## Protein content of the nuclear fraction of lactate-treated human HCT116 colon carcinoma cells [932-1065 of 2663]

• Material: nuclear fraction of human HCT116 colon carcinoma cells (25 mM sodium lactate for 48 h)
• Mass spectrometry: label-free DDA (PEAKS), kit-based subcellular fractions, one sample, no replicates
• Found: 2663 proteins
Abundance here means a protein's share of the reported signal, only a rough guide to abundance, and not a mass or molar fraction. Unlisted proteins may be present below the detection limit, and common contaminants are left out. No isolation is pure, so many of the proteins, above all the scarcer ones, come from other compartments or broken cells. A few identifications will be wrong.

SNIP1 (Smad nuclear-interacting protein 1) [Q8TAD8]: 74 ppm, annotated in: nucleus; TMEM201 (Transmembrane protein 201) [Q5SNT2]: 74 ppm, annotated in: nucleus and cytoplasm; CETN2 (Centrin-2) [P41208]: 74 ppm, annotated in: cytoplasm and cytoskeleton; TRMT10C (tRNA methyltransferase 10 homolog C) [Q7L0Y3]: 74 ppm, annotated in: mitochondrion; POU2F1 (POU domain, class 2, transcription factor 1) [P14859]: 73 ppm, annotated in: nucleus; DPY30 (Protein dpy-30 homolog) [Q9C005]: 73 ppm, annotated in: nucleus and Golgi; UNG (Uracil-DNA glycosylase) [P13051]: 73 ppm, annotated in: mitochondrion and nucleus; CORO1C (Coronin-1C) [Q9ULV4]: 73 ppm, annotated in: cell membrane and cell projection; EXOSC7 (Exosome complex component RRP42) [Q15024]: 72 ppm, annotated in: nucleus and nucleolus; HMX3 (Homeobox protein HMX3) [A6NHT5]: 72 ppm, annotated in: nucleus; EPCAM (Epithelial cell adhesion molecule) [P16422]: 72 ppm, annotated in: lateral cell membrane and cell junction; BRD4 (Bromodomain-containing protein 4) [O60885]: 72 ppm, annotated in: nucleus and chromosome; UBXN4 (UBX domain-containing protein 4) [Q92575]: 72 ppm, annotated in: endoplasmic reticulum and nucleus; NVL (Nuclear valosin-containing protein-like) [O15381]: 72 ppm, annotated in: nucleus and nucleoplasm; MISP (Mitotic interactor and substrate of PLK1) [Q8IVT2]: 72 ppm, annotated in: cell junction and focal adhesion; MPP7 (MAGUK p55 subfamily member 7) [Q5T2T1]: 72 ppm, annotated in: membrane and lateral cell membrane; PRMT1 (Protein arginine N-methyltransferase 1) [Q99873]: 71 ppm, annotated in: nucleus and nucleoplasm; ZNF280C (Zinc finger protein 280C) [Q8ND82]: 71 ppm, annotated in: nucleus; AP3D1 (AP-3 complex subunit delta-1) [O14617]: 71 ppm, annotated in: cytoplasm and Golgi; TCF7L2 (Transcription factor 7-like 2) [Q9NQB0]: 71 ppm, annotated in: nucleus and pml body.
MRPL10 (Large ribosomal subunit protein uL10m) [Q7Z7H8]: 70 ppm, annotated in: mitochondrion; TRRAP (Transformation/transcription domain-associated protein) [Q9Y4A5]: 70 ppm, annotated in: nucleus; SKP1 (S-phase kinase-associated protein 1) [P63208]: 69 ppm; RFC1 (Replication factor C subunit 1) [P35251]: 69 ppm, annotated in: nucleus; PPWD1 (Peptidylprolyl isomerase domain and WD repeat-containing protein 1) [Q96BP3]: 69 ppm, annotated in: nucleus; DDX31 (ATP-dependent DNA helicase DDX31) [Q9H8H2]: 69 ppm, annotated in: nucleus and nucleolus; NFIL3 (Nuclear factor interleukin-3-regulated protein) [Q16649]: 69 ppm, annotated in: nucleus; DDX49 (Probable ATP-dependent RNA helicase DDX49) [Q9Y6V7]: 69 ppm, annotated in: nucleus and nucleolus; DNAJC11 (DnaJ homolog subfamily C member 11) [Q9NVH1]: 69 ppm, annotated in: mitochondrion; SRP68 (Signal recognition particle subunit SRP68) [Q9UHB9]: 68 ppm, annotated in: cytoplasm and nucleus; SF3B5 (Splicing factor 3B subunit 5) [Q9BWJ5]: 68 ppm, annotated in: nucleus; EZH2 (Histone-lysine N-methyltransferase EZH2) [Q15910]: 68 ppm, annotated in: nucleus; STAG2 (Cohesin subunit SA-2) [Q8N3U4]: 68 ppm, annotated in: nucleus and chromosome; RPA1 (Replication protein A 70 kDa DNA-binding subunit) [P27694]: 68 ppm, annotated in: nucleus and pml body; CHCHD3 (MICOS complex subunit MIC19) [Q9NX63]: 68 ppm, annotated in: mitochondrion and cytoplasm; RPA2 (Replication protein A 32 kDa subunit) [P15927]: 67 ppm, annotated in: nucleus and pml body; RFC2 (Replication factor C subunit 2) [P35250]: 67 ppm, annotated in: nucleus; ZC3HAV1 (Zinc finger CCCH-type antiviral protein 1) [Q7Z2W4]: 67 ppm, annotated in: cytoplasm and nucleus; PLCB3 (1-phosphatidylinositol 4,5-bisphosphate phosphodiesterase beta-3) [Q01970]: 66 ppm, annotated in: cytoplasm and membrane; RBPJ (Recombining binding protein suppressor of hairless) [Q06330]: 66 ppm, annotated in: nucleus and cytoplasm.
S100A14 (Protein S100-A14) [Q9HCY8]: 66 ppm, annotated in: cytoplasm; CCT8 (T-complex protein 1 subunit theta) [P50990]: 66 ppm, annotated in: cytoplasm and cytoskeleton; MDK (Midkine) [P21741]: 66 ppm, annotated in: secreted; MTX2 (Metaxin-2) [O75431]: 66 ppm, annotated in: mitochondrion; POLR2I (DNA-directed RNA polymerase II subunit RPB9) [P36954]: 66 ppm, annotated in: nucleus and nucleolus; SEPTIN2 (Septin-2) [Q15019]: 66 ppm, annotated in: cytoplasm and cytoskeleton; EXOSC5 (Exosome complex component RRP46) [Q9NQT4]: 66 ppm, annotated in: nucleus and nucleolus; FAF2 (FAS-associated factor 2) [Q96CS3]: 66 ppm, annotated in: cytoplasm and lipid droplet; FAM162A (Protein FAM162A) [Q96A26]: 66 ppm, annotated in: mitochondrion; CWC22 (Pre-mRNA-splicing factor CWC22 homolog) [Q9HCG8]: 65 ppm, annotated in: nucleus; TJP1 (Tight junction protein 1) [Q07157]: 65 ppm, annotated in: cell membrane and cell junction; LSM7 (U6 snRNA-associated Sm-like protein LSm7) [Q9UK45]: 65 ppm, annotated in: nucleus; CNP (2',3'-cyclic-nucleotide 3'-phosphodiesterase) [P09543]: 65 ppm, annotated in: membrane and melanosome; DDX6 (Probable ATP-dependent RNA helicase DDX6) [P26196]: 65 ppm, annotated in: cytoplasm and p-body; RPL34 (Large ribosomal subunit protein eL34) [P49207]: 65 ppm, annotated in: cytoplasm and cytosol; THOC3 (THO complex subunit 3) [Q96J01]: 65 ppm, annotated in: nucleus; SEPTIN9 (Septin-9) [Q9UHD8]: 65 ppm, annotated in: cytoplasm and cytoskeleton; LSM5 (U6 snRNA-associated Sm-like protein LSm5) [Q9Y4Y9]: 65 ppm, annotated in: nucleus; TIMM44 (Mitochondrial import inner membrane translocase subunit TIM44) [O43615]: 65 ppm, annotated in: mitochondrion; TUBA1C (Tubulin alpha-1C chain) [Q9BQE3]: 65 ppm, annotated in: cytoplasm and cytoskeleton.
NDUFA11 (NADH dehydrogenase [ubiquinone] 1 alpha subcomplex subunit 11) [Q86Y39]: 65 ppm, annotated in: mitochondrion; MED12 (Mediator of RNA polymerase II transcription subunit 12) [Q93074]: 64 ppm, annotated in: nucleus; ZNF384 (Zinc finger protein 384) [Q8TF68]: 64 ppm, annotated in: nucleus; DNAJC9 (DnaJ homolog subfamily C member 9) [Q8WXX5]: 63 ppm, annotated in: nucleus and cytoplasm; GANAB (Neutral alpha-glucosidase AB) [Q14697]: 63 ppm, annotated in: endoplasmic reticulum and Golgi; GPC1 (Glypican-1) [P35052]: 63 ppm, annotated in: cell membrane and endosome; NMT1 (Glycylpeptide N-tetradecanoyltransferase 1) [P30419]: 63 ppm, annotated in: cytoplasm and cytosol; EXOSC4 (Exosome complex component RRP41) [Q9NPD3]: 63 ppm, annotated in: cytoplasm and nucleus; LGALS3 (Galectin-3) [P17931]: 63 ppm, annotated in: cytoplasm and nucleus; GTF3C2 (General transcription factor 3C polypeptide 2) [Q8WUA4]: 63 ppm, annotated in: nucleus; ACTR3 (Actin-related protein 3) [P61158]: 63 ppm, annotated in: cytoplasm and cytoskeleton; COX15 (Heme A synthase COX15) [Q7KZN9]: 63 ppm, annotated in: mitochondrion; PARN (Poly(A)-specific ribonuclease PARN) [O95453]: 63 ppm, annotated in: nucleus and cytoplasm; NDUFS6 (NADH dehydrogenase [ubiquinone] iron-sulfur protein 6, mitochondrial) [O75380]: 62 ppm, annotated in: mitochondrion; ATAD3B (ATPase family AAA domain-containing protein 3B) [Q5T9A4]: 62 ppm, annotated in: mitochondrion; CTR9 (RNA polymerase-associated protein CTR9 homolog) [Q6PD62]: 62 ppm, annotated in: nucleus; MBNL1 (Muscleblind-like protein 1) [Q9NR56]: 62 ppm, annotated in: nucleus and cytoplasm; LLPH (Protein LLP homolog) [Q9BRT6]: 61 ppm, annotated in: nucleus and nucleolus; RFC5 (Replication factor C subunit 5) [P40937]: 61 ppm, annotated in: nucleus; CWC15 (Spliceosome-associated protein CWC15 homolog) [Q9P013]: 61 ppm, annotated in: nucleus.
IDH2 (Isocitrate dehydrogenase [NADP], mitochondrial) [P48735]: 61 ppm, annotated in: mitochondrion; MTPAP (Poly(A) RNA polymerase, mitochondrial) [Q9NVV4]: 61 ppm, annotated in: cytoplasm and mitochondrion; PYCR2 (Pyrroline-5-carboxylate reductase 2) [Q96C36]: 60 ppm, annotated in: cytoplasm and mitochondrion; NDUFA2 (NADH dehydrogenase [ubiquinone] 1 alpha subcomplex subunit 2) [O43678]: 60 ppm, annotated in: mitochondrion; UQCRB (Cytochrome b-c1 complex subunit 7) [P14927]: 60 ppm, annotated in: mitochondrion; DNAJA3 (DnaJ homolog subfamily A member 3, mitochondrial) [Q96EY1]: 60 ppm, annotated in: mitochondrion and cytoplasm; GATAD2B (Transcriptional repressor p66-beta) [Q8WXI9]: 60 ppm, annotated in: nucleus and chromosome; MAGT1 (Dolichyl-diphosphooligosaccharide--protein glycosyltransferase subunit MAGT1) [Q9H0U3]: 60 ppm, annotated in: cell membrane and endoplasmic reticulum; BTF3 (Transcription factor BTF3) [P20290]: 60 ppm, annotated in: cytoplasm and nucleus; RPRD1A (Regulation of nuclear pre-mRNA domain-containing protein 1A) [Q96P16]: 60 ppm, annotated in: nucleus; LSM3 (U6 snRNA-associated Sm-like protein LSm3) [P62310]: 60 ppm, annotated in: nucleus; TMED10 (Transmembrane emp24 domain-containing protein 10) [P49755]: 60 ppm, annotated in: endoplasmic reticulum and Golgi; RPL39 (Large ribosomal subunit protein eL39) [P62891]: 60 ppm, annotated in: cytoplasm; DNAJB6 (DnaJ homolog subfamily B member 6) [O75190]: 59 ppm, annotated in: cytoplasm and perinuclear region; MEAF6 (Chromatin modification-related protein MEAF6) [Q9HAF1]: 59 ppm, annotated in: nucleus and nucleolus; NUP88 (Nuclear pore complex protein Nup88) [Q99567]: 59 ppm, annotated in: nucleus and nuclear pore complex; TFRC (Transferrin receptor protein 1) [P02786]: 59 ppm, annotated in: cell membrane and melanosome; DDB2 (DNA damage-binding protein 2) [Q92466]: 59 ppm, annotated in: nucleus and chromosome; PPP1CA (Serine/threonine-protein phosphatase PP1-alpha catalytic subunit) [P62136]: 58 ppm, annotated in: cytoplasm and nucleus; ERP29 (Endoplasmic reticulum resident protein 29) [P30040]: 58 ppm, annotated in: endoplasmic reticulum and melanosome.
CMSS1 (Protein CMSS1) [Q9BQ75]: 58 ppm; RPA3 (Replication protein A 14 kDa subunit) [P35244]: 58 ppm, annotated in: nucleus; MBD2 (Methyl-CpG-binding domain protein 2) [Q9UBB5]: 58 ppm, annotated in: nucleus and chromosome; XRCC1 (DNA repair protein XRCC1) [P18887]: 57 ppm, annotated in: nucleus and chromosome; KIAA2013 (Uncharacterized protein KIAA2013) [Q8IYS2]: 57 ppm, annotated in: membrane; CDK9 (Cyclin-dependent kinase 9) [P50750]: 57 ppm, annotated in: nucleus and cytoplasm; DAD1 (Dolichyl-diphosphooligosaccharide--protein glycosyltransferase subunit DAD1) [P61803]: 57 ppm, annotated in: endoplasmic reticulum; ARGLU1 (Arginine and glutamate-rich protein 1) [Q9NWB6]: 57 ppm, annotated in: nucleus and chromosome; SDCBP (Syntenin-1) [O00560]: 57 ppm, annotated in: cell junction and focal adhesion; SKIC8 (Superkiller complex protein 8) [Q9GZS3]: 56 ppm, annotated in: nucleus and cytoplasm; METTL15 (12S rRNA N(4)-cytidine methyltransferase METTL15) [A6NJ78]: 56 ppm, annotated in: mitochondrion; DDX51 (ATP-dependent RNA helicase DDX51) [Q8N8A6]: 56 ppm, annotated in: nucleus and nucleolus; ILVBL (2-hydroxyacyl-CoA lyase 2) [A1L0T0]: 55 ppm, annotated in: endoplasmic reticulum; DPY19L1 (Protein C-mannosyl-transferase DPY19L1) [Q2PZI1]: 55 ppm, annotated in: endoplasmic reticulum; VAPB (Vesicle-associated membrane protein-associated protein B/C) [O95292]: 55 ppm, annotated in: endoplasmic reticulum; CACYBP (Calcyclin-binding protein) [Q9HB71]: 55 ppm, annotated in: nucleus and cytoplasm; HLTF (Helicase-like transcription factor) [Q14527]: 55 ppm, annotated in: cytoplasm and nucleus; PAF1 (RNA polymerase II-associated factor 1 homolog) [Q8N7H5]: 55 ppm, annotated in: nucleus; NDUFB11 (NADH dehydrogenase [ubiquinone] 1 beta subcomplex subunit 11, mitochondrial) [Q9NX14]: 55 ppm, annotated in: mitochondrion; DIDO1 (Death-inducer obliterator 1) [Q9BTC0]: 55 ppm, annotated in: cytoplasm and nucleus.
CAPRIN1 (Caprin-1) [Q14444]: 55 ppm, annotated in: cytoplasm and cytoplasmic ribonucleoprotein granule; TMEM109 (Voltage-gated monoatomic cation channel TMEM109) [Q9BVC6]: 55 ppm, annotated in: nucleus and endoplasmic reticulum; CCNL1 (Cyclin-L1) [Q9UK58]: 54 ppm, annotated in: nucleus and nucleoplasm; TASOR (Protein TASOR) [Q9UK61]: 54 ppm, annotated in: nucleus and chromosome; NDUFB4 (NADH dehydrogenase [ubiquinone] 1 beta subcomplex subunit 4) [O95168]: 54 ppm, annotated in: mitochondrion; DR1 (Protein Dr1) [Q01658]: 54 ppm, annotated in: nucleus; CCDC137 (Coiled-coil domain-containing protein 137) [Q6PK04]: 54 ppm, annotated in: chromosome; UTP23 (rRNA-processing protein UTP23 homolog) [Q9BRU9]: 54 ppm, annotated in: nucleus and nucleolus; CLYBL (Citramalyl-CoA lyase, mitochondrial) [Q8N0X4]: 54 ppm, annotated in: mitochondrion; VARS1 (Valine--tRNA ligase) [P26640]: 54 ppm; ZCCHC8 (Zinc finger CCHC domain-containing protein 8) [Q6NZY4]: 53 ppm, annotated in: nucleus and nucleoplasm; NDUFA7 (NADH dehydrogenase [ubiquinone] 1 alpha subcomplex subunit 7) [O95182]: 53 ppm, annotated in: mitochondrion; NOM1 (Nucleolar MIF4G domain-containing protein 1) [Q5C9Z4]: 53 ppm, annotated in: nucleus and nucleolus; BCAP31 (B-cell receptor-associated protein 31) [P51572]: 53 ppm, annotated in: endoplasmic reticulum.